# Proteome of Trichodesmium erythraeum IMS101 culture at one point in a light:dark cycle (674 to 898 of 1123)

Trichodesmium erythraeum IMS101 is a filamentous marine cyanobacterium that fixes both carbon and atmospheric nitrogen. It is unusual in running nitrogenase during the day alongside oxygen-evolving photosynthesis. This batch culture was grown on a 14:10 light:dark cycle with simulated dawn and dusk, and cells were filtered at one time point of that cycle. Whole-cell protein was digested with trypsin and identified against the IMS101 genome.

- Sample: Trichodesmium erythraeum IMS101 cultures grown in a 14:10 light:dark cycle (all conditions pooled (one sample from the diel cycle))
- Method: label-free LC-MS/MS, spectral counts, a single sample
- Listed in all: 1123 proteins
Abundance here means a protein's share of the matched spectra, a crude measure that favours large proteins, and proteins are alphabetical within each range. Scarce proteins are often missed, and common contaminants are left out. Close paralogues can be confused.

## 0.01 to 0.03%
638105388 (Tery_0008 DNA polymerase III, beta subunit (EC 2.7.7.7)); 638105427 (Tery_0060 oxidoreductase, molybdopterin binding); 638105444 (Tery_0082 metallophosphoesterase); 638105447 (Tery_0087 aspartate kinase (EC 2.7.2.4)); 638105462 (Tery_0109 NADPH-protochlorophyllide oxidoreductase (EC 1.3.1.33)); 638105467 (Tery_0116 TPR repeat); 638105468 (Tery_0117 peptidase S8 and S53, subtilisin, kexin, sedolisin); 638105500 (Tery_0151 hypothetical protein); 638105501 (Tery_0152 hypothetical protein); 638105507 (Tery_0159 hypothetical protein); 638105508 (Tery_0160 hypothetical protein); 638105531 (Tery_0185 aminotransferase, class V); 638105562 (Tery_0217 Creatininase); 638105607 (Tery_0267 secE protein translocase subunit secE/sec61 gamma).
638105624 (Tery_0286 2-isopropylmalate synthase (EC 2.3.3.13)); 638105639 (Tery_0302 flavin reductase-like, FMN-binding); 638105665 (Tery_0333 der small GTP-binding protein); 638105671 (Tery_0340 murQ glucokinase regulatory-like protein); 638105739 (Tery_0417 peptidase M50); 638105741 (Tery_0420 Glyoxalase/bleomycin resistance protein/dioxygenase); 638105743 (Tery_0424 Hemolysin-type calcium-binding region); 638105773 (Tery_0455 glmS glutamine--fructose-6-phosphate transaminase); 638105802 (Tery_0487 LL-diaminopimelate aminotransferase apoenzyme (EC 2.6.1.83)); 638105825 (Tery_0511 peptidyl-prolyl cis-trans isomerase, cyclophilin type); 638105831 (Tery_0519 transaldolase (EC 2.2.1.2)); 638105864 (Tery_0556 3-mercaptopyruvate sulfurtransferase); 638105868 (Tery_0560 glmU UDP-N-acetylglucosamine pyrophosphorylase (EC 2.7.7.23)/glucosamine-1-phosphate N-acetyltransferase (EC 2.3.1.157)); 638105901 (Tery_0597 prs ribose-phosphate pyrophosphokinase).
638105903 (Tery_0599 Na-Ca exchanger/integrin-beta4); 638105922 (Tery_0619 protein serine/threonine phosphatase); 638105933 (Tery_0631 Glycosyltransferase-like); 638105947 (Tery_0647 adenylate/guanylate cyclase); 638105991 (Tery_0696 dihydropteridine reductase (EC 1.5.1.34)); 638106001 (Tery_0707 stress protein); 638106019 (Tery_0727 squalene-hopene cyclase); 638106025 (Tery_0734 pentapeptide repeat); 638106045 (Tery_0756 Inositol-1(or 4)-monophosphatase); 638106055 (Tery_0767 molybdopterin molybdochelatase (EC 2.10.1.1)); 638106057 (Tery_0770 flavin reductase-like, FMN-binding); 638106059 (Tery_0774 glucokinase (EC 2.7.1.2)); 638106067 (Tery_0786 cob(I)yrinic acid a,c-diamide adenosyltransferase (EC 2.5.1.17)); 638106115 (Tery_0844 putative iron-sulfur cluster-binding protein).
638106144 (Tery_0881 nuclease (SNase-like)); 638106151 (Tery_0889 branched chain amino acid aminotransferase apoenzyme (EC 2.6.1.42)); 638106201 (Tery_0949 hemA glutamyl-tRNA reductase (EC 1.2.1.70)); 638106213 (Tery_0969 folE GTP cyclohydrolase I (EC 3.5.4.16)); 638106220 (Tery_0978 PBS lyase HEAT-like repeat); 638106234 (Tery_0995 PBS lyase HEAT-like repeat); 638106236 (Tery_0997 Phycobilisome protein); 638106273 (Tery_1040 urea transport system ATP-binding protein); 638106306 (Tery_1076 hypothetical protein); 638106337 (Tery_1113 deoxyribodipyrimidine photo-lyase type I); 638106373 (Tery_1150 rod shape-determining protein MreB); 638106381 (Tery_1159 hypothetical protein); 638106394 (Tery_1173 dapF diaminopimelate epimerase (EC 5.1.1.7)); 638106423 (Tery_1206 comB 2-phosphosulfolactate phosphatase (EC 3.1.3.71)).
638106528 (Tery_1353 hypothetical protein); 638106531 (Tery_1356 glycosyl transferase, group 1); 638106534 (Tery_1360 glycosyl transferase, group 1); 638106552 (Tery_1383 Amine oxidase (copper-containing)); 638106639 (Tery_1488 hypothetical protein); 638106642 (Tery_1492 glycosyl transferase, family 2); 638106646 (Tery_1496 Chromosome segregation ATPase-like protein); 638106678 (Tery_1534 transglutaminase-like); 638106693 (Tery_1550 PRC-barrel); 638106720 (Tery_1577 NADH dehydrogenase subunit J (EC 1.6.5.3)); 638106820 (Tery_1685 lipase, class 3); 638106872 (Tery_1748 type II secretion system protein E); 638106874 (Tery_1750 dnaK chaperone protein DnaK); 638106921 (Tery_1797 alpha/beta hydrolase fold).
638106923 (Tery_1799 petC Rieske (2Fe-2S) region); 638106966 (Tery_1845 phosphoribulokinase/uridine kinase); 638107021 (Tery_1901 DNA topoisomerase IV subunit A (EC 5.99.1.3)); 638107068 (Tery_1949 ferredoxin thioredoxin reductase, alpha chain); 638107071 (Tery_1952 SPFH domain, Band 7 family protein); 638107090 (Tery_1973 8-amino-7-oxononanoate synthase); 638107116 (Tery_2001 neutral amino acid ABC transporter ATP-binding protein/L-glutamate ABC transporter ATP-binding protein/L-aspartate ABC transporter ATP-binding protein); 638107163 (Tery_2052 peptidase S9, prolyl oligopeptidase active site region); 638107168 (Tery_2057 KWG Leptospira); 638107194 (Tery_2083 dut deoxyuridine 5'-triphosphate nucleotidohydrolase (EC 3.6.1.23)); 638107198 (Tery_2088 cob(I)yrinic acid a,c-diamide adenosyltransferase (EC 2.5.1.17)); 638107233 (Tery_2127 Phosphoglycerate mutase); 638107274 (Tery_2168 glycosyl transferase, group 1); 638107286 (Tery_2182 Abortive infection protein).
638107341 (Tery_2239 PBS lyase HEAT-like repeat); 638107356 (Tery_2254 glutamine amidotransferase); 638107363 (Tery_2262 NAD-dependent epimerase/dehydratase); 638107378 (Tery_2279 acyl-ACP reductase); 638107405 (Tery_2308 trpD anthranilate phosphoribosyltransferase (EC 2.4.2.18)); 638107413 (Tery_2317 hypothetical protein); 638107422 (Tery_2327 arsenite efflux ATP-binding protein ArsA (TC 3.A.4.1.1)); 638107456 (Tery_2363 hypothetical protein); 638107481 (Tery_2390 Methyltransferase type 11); 638107501 (Tery_2411 ABC transporter related); 638107516 (Tery_2426 hypothetical protein); 638107547 (Tery_2462 pyrE orotate phosphoribosyltransferase (EC 2.4.2.10)); 638107594 (Tery_2514 NAD-dependent epimerase/dehydratase); 638107646 (Tery_2575 protein of unknown function DUF1486).
638107647 (Tery_2576 hypothetical protein); 638107654 (Tery_2583 thiE thiamine-phosphate diphosphorylase); 638107735 (Tery_2668 mtnD acireductone dioxygenase apoprotein); 638107793 (Tery_2733 hypothetical protein); 638107805 (Tery_2745 hypothetical protein); 638107868 (Tery_2816 extracellular solute-binding protein, family 1); 638107873 (Tery_2821 HpcH/HpaI aldolase); 638107915 (Tery_2866 aroC chorismate synthase (EC 4.2.3.5)); 638107939 (Tery_2895 rbfA ribosome-binding factor A); 638107948 (Tery_2904 prfC bacterial peptide chain release factor 3 (bRF-3)); 638107963 (Tery_2921 peptidase M14, carboxypeptidase A); 638107969 (Tery_2928 rlmN 23S rRNA m(2)A-2503 methyltransferase (EC 2.1.1.192)); 638107982 (Tery_2942 hisD histidinol dehydrogenase (EC 1.1.1.23)); 638108004 (Tery_2966 hydroxyneurosporene-O-methyltransferase (EC 2.1.1.-)).
638108027 (Tery_2992 infA bacterial translation initiation factor 1 (bIF-1)); 638108036 (Tery_3001 rplX LSU ribosomal protein L24P); 638108043 (Tery_3008 rpsS SSU ribosomal protein S19P); 638108070 (Tery_3039 hypothetical protein); 638108120 (Tery_3107 hypothetical protein); 638108122 (Tery_3109 hypothetical protein); 638108132 (Tery_3119 cytochrome P450); 638108141 (Tery_3131 hypothetical protein); 638108143 (Tery_3133 NADH:flavin oxidoreductase/NADH oxidase); 638108153 (Tery_3143 hypothetical protein); 638108157 (Tery_3147 von Willebrand factor, type A); 638108166 (Tery_3157 prolyl oligopeptidase (EC:3.4.21.26). Serine peptidase. MEROPS family S09A); 638108168 (Tery_3159 hypothetical protein); 638108183 (Tery_3174 L-alanine dehydrogenase (EC 1.4.1.1)).
638108203 (Tery_3198 cpcS1 phycobilin lyase, CpcU subunit); 638108216 (Tery_3215 hypothetical protein); 638108234 (Tery_3237 hypothetical protein); 638108235 (Tery_3238 glycosyl transferase, family 2); 638108242 (Tery_3246 methyl-accepting chemotaxis sensory transducer); 638108246 (Tery_3250 hypothetical protein); 638108249 (Tery_3253 ftsH membrane protease FtsH catalytic subunit (EC 3.4.24.-)); 638108281 (Tery_3289 hypothetical protein); 638108287 (Tery_3297 protein serine/threonine phosphatases); 638108333 (Tery_3349 hypothetical protein); 638108334 (Tery_3350 GUN4-like); 638108339 (Tery_3355 extracellular solute-binding protein, family 5); 638108356 (Tery_3371 glycosyl transferase, family 2); 638108370 (Tery_3386 atpC ATP synthase F1 subcomplex epsilon subunit).
638108381 (Tery_3397 GCN5-related N-acetyltransferase); 638108403 (Tery_3424 hypothetical protein); 638108406 (Tery_3430 isoamylase); 638108409 (Tery_3433 glycosyl transferase, family 2); 638108410 (Tery_3434 glycosyl transferase, family 2); 638108450 (Tery_3476 hypothetical protein); 638108464; 638108469 (Tery_3495 rfaE bifunctional protein); 638108505 (Tery_3533 bioB biotin synthase (EC 2.8.1.6)); 638108533 (Tery_3565 hypothetical protein); 638108536 (Tery_3568 protein of unknown function DUF608); 638108574 (Tery_3619 hypothetical protein); 638108579 (Tery_3625 hypothetical protein); 638108595 (Tery_3645 mutS DNA mismatch repair protein MutS).
638108621 (Tery_3674 nucleoside-binding protein); 638108668 (Tery_3725 Beta-N-acetylhexosaminidase); 638108673 (Tery_3730 Exoribonuclease II); 638108694 (Tery_3753 Methyltransferase type 11); 638108715 (Tery_3779 pyrH uridylate kinase (EC 2.7.4.22)); 638108745 (Tery_3810 glpK glycerol kinase (EC 2.7.1.30)); 638108747 (Tery_3812 chlB ferredoxin protochlorophyllide reductase subunit B (EC 1.3.7.7)); 638108754 (Tery_3820 AMP-dependent synthetase and ligase); 638108758 (Tery_3824 putative flavin-binding monooxygenase); 638108762 (Tery_3829 hypothetical protein); 638108765 (Tery_3832 hypothetical protein); 638108785 (Tery_3853 NAD(P)H dehydrogenase, subunit NdhF3 family); 638108800 (Tery_3870 hypothetical protein); 638108821 (Tery_3895 hypothetical protein).
638108871 (Tery_3953 hypothetical protein); 638108872 (Tery_3954 zeta-carotene desaturase (EC 1.3.99.26)); 638108894 (Tery_3978 nusA NusA antitermination factor); 638108943 (Tery_4034 cell wall hydrolase/autolysin); 638108966 (Tery_4062 protein of unknown function DUF815); 638109007 (Tery_4106 cpcS3 phycoerythrobilin lyase CpeS); 638109009 (Tery_4108 CopG-like DNA-binding); 638109015 (Tery_4114 Mo-dependent nitrogenase-like); 638109029; 638109030; 638109034 (Tery_4133 nitrogenase cofactor biosynthesis protein NifB); 638109041 (Tery_4140 nifX nitrogen fixation protein NifX); 638109042 (Tery_4141 protein of unknown function DUF269); 638109052 (Tery_4151 murE UDP-N-acetylmuramoylalanyl-D-glutamate--2,6-diaminopimelate ligase (EC 6.3.2.13)).
638109061 (Tery_4161 hypothetical protein); 638109087 (Tery_4188 carbohydrate ABC transporter substrate-binding protein, CUT1 family (TC 3.A.1.1.-)); 638109094; 638109096 (Tery_4197 hypothetical protein); 638109102 (Tery_4205 oxidoreductase-like); 638109160 (Tery_4268 putative methylisocitrate lyase); 638109174 (Tery_4282 dps Ferritin and Dps); 638109201 (Tery_4311 glutamate dehydrogenase (NADP) (EC 1.4.1.4)); 638109217 (Tery_4329 microcompartments protein); 638109224 (Tery_4337 hypothetical protein); 638109270 (Tery_4385 protein of unknown function UPF0182); 638109273 (Tery_4388 Methyltransferase type 11); 638109305 (Tery_4421 TRAP dicarboxylate transporter- DctP subunit); 638109309 (Tery_4425 GCN5-related N-acetyltransferase).
638109340 (Tery_4457 protein of unknown function UPF0047); 638109347 (Tery_4464 protein of unknown function DUF839); 638109359 (Tery_4476 purE 5-(carboxyamino)imidazole ribonucleotide mutase); 638109365 (Tery_4482 murD UDP-N-acetylmuramoylalanine--D-glutamate ligase (EC 6.3.2.9)); 638109373 (Tery_4491 two component transcriptional regulator, LuxR family); 638109401 (Tery_4522 ispG 4-hydroxy-3-methylbut-2-en-1-yl diphosphate synthase (EC 1.17.4.3)); 638109444 (Tery_4571 protein of unknown function DUF561); 638109492 (Tery_4623 hypothetical protein); 638109502 (Tery_4633 purN formyltetrahydrofolate-dependent phosphoribosylglycinamide formyltransferase (EC 2.1.2.2)); 638109509 (Tery_4641 asparaginase (EC 3.5.1.1)); 638109521 (Tery_4655 purC phosphoribosylaminoimidazole-succinocarboxamide synthase (EC 6.3.2.6)); 638109523 (Tery_4657 hypothetical protein); 638109535 (Tery_4670 hypothetical protein); 638109543 (Tery_4681 L-glutamine synthetase (EC 6.3.1.2)).
638109554 (Tery_4693 trpS tryptophanyl-tRNA synthetase (EC 6.1.1.2)); 638109563 (Tery_4703 NAD(P) transhydrogenase, beta subunit); 638109571 (Tery_4711 single-stranded nucleic acid binding R3H); 638109643 (Tery_4795 photosystem I assembly BtpA); 638109654 (Tery_4809 calcium-translocating P-type ATPase, PMCA-type); 638109766 (Tery_4955 DegT/DnrJ/EryC1/StrS aminotransferase); 638109771 (Tery_4960 hypothetical protein); 638109818 (Tery_5008 aroB 3-dehydroquinate synthase (EC 4.2.3.4)); 638109825 (Tery_5016 isoamylase); 638109849 (Tery_5043 cpcT2 protein of unknown function DUF1001); 638109861 (Tery_5059 peptidase S1 and S6, chymotrypsin/Hap); 638109864 (Tery_5063 stress protein); 638109868 (Tery_5067 heat shock protein DnaJ-like); 638109876 (Tery_5076 secF protein translocase subunit secF).
639331259 (Tery_0005 DNA polymerase III, beta subunit (EC 2.7.7.7)).